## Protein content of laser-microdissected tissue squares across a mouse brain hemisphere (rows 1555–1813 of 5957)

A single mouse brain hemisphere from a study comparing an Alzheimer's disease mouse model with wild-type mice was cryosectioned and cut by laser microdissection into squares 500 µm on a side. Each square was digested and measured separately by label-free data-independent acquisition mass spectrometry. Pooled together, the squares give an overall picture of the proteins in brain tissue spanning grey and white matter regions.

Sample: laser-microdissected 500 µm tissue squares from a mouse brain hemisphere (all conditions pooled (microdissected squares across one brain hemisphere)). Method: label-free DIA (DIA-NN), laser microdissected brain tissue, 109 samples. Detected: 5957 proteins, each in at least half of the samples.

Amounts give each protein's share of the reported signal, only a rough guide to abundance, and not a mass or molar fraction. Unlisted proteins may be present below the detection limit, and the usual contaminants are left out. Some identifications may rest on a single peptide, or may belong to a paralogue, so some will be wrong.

  Lxn – Latexin | 100 ppm, seen in 104 of 109
  Cst3 – Cystatin-C | 100 ppm
  Pdpr – Pyruvate dehydrogenase phosphatase regulatory subunit, mitochondrial | 100 ppm
  Plaa – Phospholipase A-2-activating protein | 100 ppm
  Csnk1d – Casein kinase I isoform delta | 100 ppm
  Msn – Moesin | 100 ppm
  Atg4b – Cysteine protease ATG4B | 100 ppm
  Clic4 – Chloride intracellular channel protein 4 | 100 ppm
  Map2k6 – Dual specificity mitogen-activated protein kinase kinase 6 | 100 ppm, seen in 107 of 109
  Hapln4 – Hyaluronan and proteoglycan link protein 4 | 100 ppm
  Slc39a10 – Zinc transporter ZIP10 | 100 ppm, seen in 95 of 109
  Aldh18a1 – Delta-1-pyrroline-5-carboxylate synthase | 100 ppm
  Sik3 – Serine/threonine-protein kinase SIK3 | 100 ppm
  Apex1 – DNA repair nuclease/redox regulator APEX1 | 100 ppm
  Dtna – Dystrobrevin alpha | 100 ppm
  Cacna1e – Voltage-dependent R-type calcium channel subunit alpha-1E | 100 ppm
  Sh3bgrl2 – SH3 domain-binding glutamic acid-rich-like protein 2 | 100 ppm, seen in 108 of 109
  Ubl4a – Ubiquitin-like protein 4A | 100 ppm
  Cstf2 – Cleavage stimulation factor subunit 2 | 100 ppm
  Cdc42bpb – Serine/threonine-protein kinase MRCK beta | 100 ppm
  Mccc1 – Methylcrotonoyl-CoA carboxylase subunit alpha, mitochondrial | 100 ppm, seen in 108 of 109
  Vps52 – Vacuolar protein sorting-associated protein 52 homolog | 100 ppm
  Rpl17 – Large ribosomal subunit protein uL22 | 100 ppm, seen in 103 of 109
  Rab39b – Ras-related protein Rab-39B | 100 ppm
  Map7d1 – MAP7 domain-containing protein 1 | 100 ppm
  Atcay – Caytaxin | 100 ppm, seen in 99 of 109
  Cd81 – CD81 antigen | 100 ppm, seen in 92 of 109
  Ankfy1 – Rabankyrin-5 | 100 ppm
  Dnajc13 – DnaJ heat shock protein family (Hsp40) member C13 | 100 ppm
  Rtcb – RNA-splicing ligase RtcB homolog | 100 ppm, seen in 108 of 109
  Gfm1 – Elongation factor G, mitochondrial | 100 ppm
  Vps51 – Vacuolar protein sorting-associated protein 51 homolog | 100 ppm
  Vcpip1 – Deubiquitinating protein VCPIP1 | 100 ppm
  Washc4 – WASH complex subunit 4 | 100 ppm
  Eif2s1 – Eukaryotic translation initiation factor 2 subunit 1 | 100 ppm
  Por – NADPH--cytochrome P450 reductase | 100 ppm
  Tecr – Very-long-chain enoyl-CoA reductase | 100 ppm, seen in 86 of 109
  Itgav – Integrin alpha-V | 100 ppm
  Tnpo3 – Transportin-3 | 100 ppm
  Supv3l1 – ATP-dependent RNA helicase SUPV3L1, mitochondrial | 100 ppm, seen in 108 of 109
  Gpd1l – Glycerol-3-phosphate dehydrogenase 1-like protein | 100 ppm
  Tomm6 – Mitochondrial import receptor subunit TOM6 homolog | 100 ppm, seen in 103 of 109
  Mcu – Calcium uniporter protein, mitochondrial | 100 ppm, seen in 108 of 109
  Lamc1 – Laminin subunit gamma-1 | 100 ppm, seen in 107 of 109
  Cfap36 – Cilia- and flagella-associated protein 36 | 100 ppm
  Htt – Huntingtin | 100 ppm
  C2cd2l – Phospholipid transfer protein C2CD2L | 100 ppm
  Agrn – Agrin | 100 ppm
  Sptbn4 – Spectrin beta chain | 100 ppm
  Ptges2 – Prostaglandin E synthase 2 | 100 ppm
  Aldh1a1 – Aldehyde dehydrogenase 1A1 | 100 ppm, seen in 105 of 109
  Dlgap3 – Disks large-associated protein 3 | 99 ppm, seen in 96 of 109
  Myh14 – Myosin-14 | 99 ppm
  Tbc1d17 – TBC1 domain family member 17 | 99 ppm
  Twf1 – Twinfilin-1 | 99 ppm, seen in 108 of 109
  Cracdl – Capping protein-inhibiting regulator of actin-like | 99 ppm, seen in 103 of 109
  Ecpas – Proteasome adapter and scaffold protein ECM29 | 99 ppm
  Gnai3 – Guanine nucleotide-binding protein G(i) subunit alpha-3 | 99 ppm
  Cops7a – COP9 signalosome complex subunit 7a | 99 ppm
  Dhx15 – ATP-dependent RNA helicase DHX15 | 99 ppm
  Lama1 – Laminin subunit alpha-1 | 99 ppm, seen in 107 of 109
  Cacna2d2 – Voltage-dependent calcium channel subunit alpha-2/delta-2 | 99 ppm
  Naca – Nascent polypeptide-associated complex subunit alpha, muscle-specific form | 99 ppm, seen in 106 of 109
  Csk – Tyrosine-protein kinase CSK | 99 ppm
  Gsk3b – Glycogen synthase kinase-3 beta | 98 ppm
  Abce1 – ATP-binding cassette sub-family E member 1 | 98 ppm
  Aip – AH receptor-interacting protein | 98 ppm, seen in 106 of 109
  Rcn2 – Reticulocalbin-2 | 98 ppm
  Slc25a23 – Mitochondrial adenyl nucleotide antiporter SLC25A23 | 98 ppm
  Flna – Filamin-A | 98 ppm
  Epn2 – Epsin-2 | 98 ppm, seen in 104 of 109
  Eif3l – Eukaryotic translation initiation factor 3 subunit L | 98 ppm
  Pip4k2c – Phosphatidylinositol 5-phosphate 4-kinase type-2 gamma | 98 ppm
  Plcl2 – Inactive phospholipase C-like protein 2 | 98 ppm, seen in 108 of 109
  Tpd52l2 – Tumor protein D54 | 98 ppm
  Poldip2 – Polymerase delta-interacting protein 2 | 98 ppm
  Gabbr2 – Gamma-aminobutyric acid type B receptor subunit 2 | 98 ppm
  Lancl1 – Glutathione S-transferase LANCL1 | 98 ppm
  Osbpl1a – Oxysterol-binding protein-related protein 1 | 98 ppm
  Rhog – Rho-related GTP-binding protein RhoG | 98 ppm, seen in 98 of 109
  Srsf3 – Serine/arginine-rich splicing factor 3 | 98 ppm, seen in 99 of 109
  Mink1 – Misshapen-like kinase 1 | 97 ppm, seen in 104 of 109
  Grpel1 – GrpE protein homolog 1, mitochondrial | 97 ppm, seen in 103 of 109
  Ilf2 – Interleukin enhancer-binding factor 2 | 97 ppm, seen in 108 of 109
  Slc9a1 – Sodium/hydrogen exchanger 1 | 97 ppm, seen in 107 of 109
  Cdk18 – Cyclin-dependent kinase 18 | 97 ppm, seen in 108 of 109
  Pfdn5 – Prefoldin subunit 5 | 97 ppm
  Sms – Spermine synthase | 97 ppm, seen in 95 of 109
  Folh1 – Glutamate carboxypeptidase 2 | 97 ppm
  Dnm2 – Dynamin-2 | 97 ppm
  Ndufa12 – NADH dehydrogenase [ubiquinone] 1 alpha subcomplex subunit 12 | 97 ppm, seen in 90 of 109
  Cacnb4 – Voltage-dependent L-type calcium channel subunit beta-4 | 97 ppm
  Dcps – m7GpppX diphosphatase | 97 ppm
  Tpd52 – Tumor protein D52 | 97 ppm, seen in 107 of 109
  Gsto1 – Glutathione S-transferase omega-1 | 96 ppm, seen in 105 of 109
  Rftn2 – Raftlin-2 | 96 ppm, seen in 108 of 109
  Acsl1 – Long-chain-fatty-acid--CoA ligase 1 | 96 ppm
  Chp1 – Calcineurin B homologous protein 1 | 96 ppm, seen in 102 of 109
  Nit2 – Omega-amidase NIT2 | 96 ppm, seen in 106 of 109
  Agpat1 – 1-acyl-sn-glycerol-3-phosphate acyltransferase alpha | 96 ppm
  Ndufa7 – NADH dehydrogenase [ubiquinone] 1 alpha subcomplex subunit 7 | 96 ppm, seen in 77 of 109
  Rab23 – Ras-related protein Rab-23 | 96 ppm, seen in 107 of 109
  Xpo5 – Exportin-5 | 96 ppm
  Tsg101 – Tumor susceptibility gene 101 protein | 96 ppm, seen in 108 of 109
  Sarm1 – NAD(+) hydrolase SARM1 | 96 ppm
  Rnmt – mRNA cap guanine-N(7) methyltransferase | 96 ppm, seen in 107 of 109
  Uchl5 – Ubiquitin carboxyl-terminal hydrolase isozyme L5 | 95 ppm
  Ccar2 – Cell cycle and apoptosis regulator protein 2 | 95 ppm, seen in 108 of 109
  Mogs – Mannosyl-oligosaccharide glucosidase | 95 ppm
  Cat – Catalase | 95 ppm
  Cul5 – Cullin-5 | 95 ppm
  Cmas – N-acylneuraminate cytidylyltransferase | 95 ppm, seen in 107 of 109
  Tra2b – Transformer-2 protein homolog beta | 95 ppm
  Tanc2 – Protein TANC2 | 95 ppm
  Tf – Serotransferrin | 95 ppm
  Qars1 – Glutamine--tRNA ligase | 95 ppm
  Pak3 – Serine/threonine-protein kinase PAK 3 | 95 ppm, seen in 107 of 109
  Nf1 – Neurofibromin | 95 ppm
  Sgta – Small glutamine-rich tetratricopeptide repeat-containing protein alpha | 95 ppm
  Pgm3 – Phosphoacetylglucosamine mutase | 95 ppm
  Vps4a – Vacuolar protein sorting-associated protein 4A | 95 ppm, seen in 106 of 109
  Rbmx – RNA-binding motif protein, X chromosome | 95 ppm, seen in 102 of 109
  Rhob – Rho-related GTP-binding protein RhoB | 95 ppm, seen in 71 of 109
  Snx25 – Sorting nexin-25 | 95 ppm
  Txndc9 – Thioredoxin domain-containing protein 9 | 95 ppm
  Plcl1 – Inactive phospholipase C-like protein 1 | 95 ppm
  Acot2 – Acyl-coenzyme A thioesterase 2, mitochondrial | 95 ppm
  Dlgap2 – Disks large-associated protein 2 | 95 ppm, seen in 103 of 109
  Vac14 – Protein VAC14 homolog | 95 ppm
  Atp1a4 – Sodium/potassium-transporting ATPase subunit alpha-4 | 95 ppm, seen in 78 of 109
  Capza1 – F-actin-capping protein subunit alpha-1 | 94 ppm, seen in 98 of 109
  Ampd2 – AMP deaminase 2 | 94 ppm, seen in 108 of 109
  Mob4 – MOB-like protein phocein | 94 ppm, seen in 69 of 109
  Itsn1 – Intersectin-1 | 94 ppm
  Ptprn2 – Receptor-type tyrosine-protein phosphatase N2 | 94 ppm
  Armc10 – Armadillo repeat-containing protein 10 | 94 ppm
  Hspa12b – Heat shock 70 kDa protein 12B | 94 ppm, seen in 105 of 109
  Lrrc47 – Leucine-rich repeat-containing protein 47 | 94 ppm
  Rab11fip5 – Rab11 family-interacting protein 5 | 94 ppm, seen in 105 of 109
  Prps2 – Ribose-phosphate pyrophosphokinase 2 | 94 ppm, seen in 108 of 109
  Mtarc2 – Mitochondrial amidoxime reducing component 2 | 94 ppm, seen in 108 of 109
  Scn1b – Sodium channel regulatory subunit beta-1 | 94 ppm, seen in 106 of 109
  Sae1 – SUMO-activating enzyme subunit 1 | 94 ppm
  Prmt5 – Protein arginine N-methyltransferase 5 | 94 ppm
  Fkbp8 – Peptidyl-prolyl cis-trans isomerase FKBP8 | 93 ppm, seen in 107 of 109
  Pik3r4 – Phosphoinositide 3-kinase regulatory subunit 4 | 93 ppm
  Ahnak – AHNAK nucleoprotein (desmoyokin) | 93 ppm, seen in 95 of 109
  Dynll2 – Dynein light chain 2, cytoplasmic | 93 ppm, seen in 104 of 109
  Sacs – Sacsin | 93 ppm
  Tln1 – Talin-1 | 93 ppm
  Sf3b3 – Splicing factor 3B subunit 3 | 93 ppm
  Gpx4 – Phospholipid hydroperoxide glutathione peroxidase GPX4 | 93 ppm, seen in 100 of 109
  Ncstn – Nicastrin | 93 ppm
  Nomo1 – BOS complex subunit NOMO1 | 93 ppm
  Csde1 – Cold shock domain-containing protein E1 | 93 ppm
  Ruvbl2 – RuvB-like 2 | 93 ppm
  Ralgapa1 – Ral GTPase-activating protein subunit alpha-1 | 93 ppm
  Arfgef3 – Brefeldin A-inhibited guanine nucleotide-exchange protein 3 | 93 ppm
  Phkb – Phosphorylase b kinase regulatory subunit beta | 93 ppm
  Tomm34 – Mitochondrial import receptor subunit TOM34 | 93 ppm
  Snrnp70 – U1 small nuclear ribonucleoprotein 70 kDa | 93 ppm, seen in 99 of 109
  Mccc2 – Methylcrotonoyl-CoA carboxylase beta chain, mitochondrial | 93 ppm, seen in 106 of 109
  Camk4 – Calcium/calmodulin-dependent protein kinase type IV | 92 ppm, seen in 106 of 109
  Srsf10 – Serine/arginine-rich splicing factor 10 | 92 ppm, seen in 108 of 109
  Nmral1 – NmrA-like family domain-containing protein 1 | 92 ppm, seen in 106 of 109
  Slc25a1 – Tricarboxylate transport protein, mitochondrial | 92 ppm, seen in 106 of 109
  Prepl – Prolyl endopeptidase-like | 92 ppm
  Atp9a – Probable phospholipid-transporting ATPase IIA | 92 ppm, seen in 108 of 109
  Hnrnpll – Heterogeneous nuclear ribonucleoprotein L-like | 92 ppm, seen in 107 of 109
  Hba-a1 – Alpha globin 1 | 92 ppm, seen in 108 of 109
  Cnot1 – CCR4-NOT transcription complex subunit 1 | 92 ppm
  Rnf170 – E3 ubiquitin-protein ligase RNF170 | 92 ppm
  Stk25 – Serine/threonine-protein kinase 25 | 92 ppm
  Camsap3 – Calmodulin-regulated spectrin-associated protein 3 | 92 ppm
  Map3k5 – Mitogen-activated protein kinase kinase kinase 5 | 92 ppm, seen in 108 of 109
  Vcam1 – Vascular cell adhesion protein 1 | 92 ppm
  Eci1 – Enoyl-CoA delta isomerase 1, mitochondrial | 92 ppm, seen in 108 of 109
  Crocc – Rootletin | 91 ppm
  Vps13c – Intermembrane lipid transfer protein VPS13C | 91 ppm
  Nrxn2 – Neurexin-2 | 91 ppm, seen in 106 of 109
  Stxbp6 – Syntaxin-binding protein 6 | 91 ppm, seen in 89 of 109
  Ptpra – Receptor-type tyrosine-protein phosphatase alpha | 91 ppm
  Elp1 – Elongator complex protein 1 | 91 ppm
  Exoc8 – Exocyst complex component 8 | 91 ppm
  Lpgat1 – Acyl-CoA:lysophosphatidylglycerol acyltransferase 1 | 91 ppm
  Pcdh1 – Protocadherin 1 | 91 ppm, seen in 97 of 109
  Cdc42ep4 – Cdc42 effector protein 4 | 91 ppm
  Rpl23 – Large ribosomal subunit protein uL14 | 91 ppm, seen in 106 of 109
  Psmd5 – 26S proteasome non-ATPase regulatory subunit 5 | 90 ppm
  Drg1 – Developmentally-regulated GTP-binding protein 1 | 90 ppm
  Rab9b – Ras-related protein Rab-9B | 90 ppm, seen in 104 of 109
  Mmut – Methylmalonyl-CoA mutase, mitochondrial | 90 ppm
  Snd1 – Staphylococcal nuclease domain-containing protein 1 | 90 ppm
  Gpcpd1 – Glycerophosphocholine phosphodiesterase GPCPD1 | 90 ppm
  Dync1i2 – Cytoplasmic dynein 1 intermediate chain 2 | 90 ppm
  Cul4a – Cullin-4A | 90 ppm
  Ntrk2 – BDNF/NT-3 growth factors receptor | 90 ppm, seen in 104 of 109
  Agap2 – Arf-GAP with GTPase, ANK repeat and PH domain-containing protein 2 | 90 ppm
  Ppp2r5a – Serine/threonine-protein phosphatase 2A 56 kDa regulatory subunit alpha isoform | 90 ppm
  Clybl – Citramalyl-CoA lyase, mitochondrial | 90 ppm
  Pip4p1 – Type 1 phosphatidylinositol 4,5-bisphosphate 4-phosphatase | 90 ppm, seen in 101 of 109
  Get4 – Golgi to ER traffic protein 4 homolog | 90 ppm
  Bcas1 – Breast carcinoma-amplified sequence 1 homolog | 90 ppm, seen in 93 of 109
  Gripap1 – GRIP1-associated protein 1 | 90 ppm
  Cyld – Ubiquitin carboxyl-terminal hydrolase CYLD | 89 ppm
  Ubxn4 – UBX domain-containing protein 4 | 89 ppm
  Mblac2 – Acyl-coenzyme A thioesterase MBLAC2 | 89 ppm
  Babam2 – BRISC and BRCA1-A complex member 2 | 89 ppm
  Spock2 – Testican-2 | 89 ppm
  Tmem132a – Transmembrane protein 132A | 89 ppm
  Hip1r – Huntingtin-interacting protein 1-related protein | 89 ppm
  Huwe1 – E3 ubiquitin-protein ligase HUWE1 | 89 ppm
  Ptgds – Prostaglandin-H2 D-isomerase | 89 ppm, seen in 94 of 109
  Marcks – Myristoylated alanine-rich C-kinase substrate | 89 ppm, seen in 77 of 109
  Mrps34 – Small ribosomal subunit protein mS34 | 89 ppm, seen in 105 of 109
  Strn – Striatin | 89 ppm, seen in 108 of 109
  Cul1 – Cullin-1 | 88 ppm
  Ank1 – Ankyrin-1 | 88 ppm
  Prkcd – Protein kinase C delta type | 88 ppm, seen in 99 of 109
  Gak – Cyclin-G-associated kinase | 88 ppm
  Tpp2 – Tripeptidyl-peptidase 2 | 88 ppm
  Strn3 – Striatin-3 | 88 ppm, seen in 106 of 109
  Lmnb2 – Lamin-B2 | 88 ppm, seen in 107 of 109
  Copg2 – Coatomer subunit gamma-2 | 88 ppm
  Dlg3 – Disks large homolog 3 | 88 ppm, seen in 108 of 109
  Vps13b – Intermembrane lipid transfer protein VPS13B | 88 ppm, seen in 96 of 109
  Eif3g – Eukaryotic translation initiation factor 3 subunit G | 88 ppm, seen in 106 of 109
  Ptprs – Receptor-type tyrosine-protein phosphatase S | 88 ppm
  Msi2 – RNA-binding protein Musashi homolog 2 | 88 ppm
  Hnrnph1 – Heterogeneous nuclear ribonucleoprotein H | 88 ppm, seen in 100 of 109
  Igsf9b – Protein turtle homolog B | 88 ppm, seen in 107 of 109
  Ppm1a – Protein phosphatase 1A | 88 ppm, seen in 95 of 109
  Gapvd1 – GTPase-activating protein and VPS9 domain-containing protein 1 | 88 ppm
  Idi1 – Isopentenyl-diphosphate Delta-isomerase 1 | 88 ppm
  Glg1 – Golgi apparatus protein 1 | 88 ppm, seen in 108 of 109
  Srpk2 – SRSF protein kinase 2 | 88 ppm
  Gaa – Lysosomal alpha-glucosidase | 87 ppm
  L2hgdh – L-2-hydroxyglutarate dehydrogenase, mitochondrial | 87 ppm
  Qki – KH domain-containing RNA-binding protein QKI | 87 ppm, seen in 93 of 109
  Dock9 – Dedicator of cytokinesis protein 9 | 87 ppm
  Abhd14b – Putative protein-lysine deacylase ABHD14B | 87 ppm, seen in 97 of 109
  Lamtor1 – Ragulator complex protein LAMTOR1 | 87 ppm, seen in 103 of 109
  Lsm4 – U6 snRNA-associated Sm-like protein LSm4 | 87 ppm, seen in 90 of 109
  Smarcc2 – SWI/SNF complex subunit SMARCC2 | 87 ppm
  Plxna1 – Plexin-A1 | 87 ppm
  Slc16a1 – Monocarboxylate transporter 1 | 87 ppm, seen in 106 of 109
  Lgi3 – Leucine-rich repeat LGI family member 3 | 87 ppm, seen in 104 of 109
  Rbm39 – RNA-binding protein 39 | 87 ppm
  Rasa1 – RAS p21 protein activator 1 | 87 ppm
  Snx15 – Sorting nexin-15 | 87 ppm, seen in 98 of 109
  Lin7c – Protein lin-7 homolog C | 87 ppm, seen in 83 of 109
  Pdp1 – [Pyruvate dehydrogenase [acetyl-transferring]]-phosphatase 1, mitochondrial | 87 ppm
  mt-Nd2 – NADH-ubiquinone oxidoreductase chain 2 | 87 ppm
  Snrnp200 – U5 small nuclear ribonucleoprotein 200 kDa helicase | 86 ppm
  Trappc3 – Trafficking protein particle complex subunit 3 | 86 ppm, seen in 92 of 109
  Ccny – Cyclin-Y | 86 ppm
  Exoc4 – Exocyst complex component 4 | 86 ppm
  Nebl – LIM zinc-binding domain-containing Nebulette | 86 ppm, seen in 104 of 109
  Dlgap4 – Disks large-associated protein 4 | 86 ppm, seen in 102 of 109